**Macaca fascicularis Peptidase, mitochondrial processing subunit alpha (PMPCA)**

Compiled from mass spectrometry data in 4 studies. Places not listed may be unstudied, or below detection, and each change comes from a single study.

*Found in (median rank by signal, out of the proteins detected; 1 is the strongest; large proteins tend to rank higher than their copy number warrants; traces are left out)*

  sperm | #900 of 1500 (1 study)
  cerebral cortex | #1700 of 5300 (1 study)
  liver | #1700 of 4300 (1 study)
  spinal cord | #2300 of 5200 (1 study)

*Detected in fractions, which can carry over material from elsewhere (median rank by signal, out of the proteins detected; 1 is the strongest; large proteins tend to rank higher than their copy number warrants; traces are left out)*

  cerebral cortex, synaptosomes | #1800 of 7900 (1 study)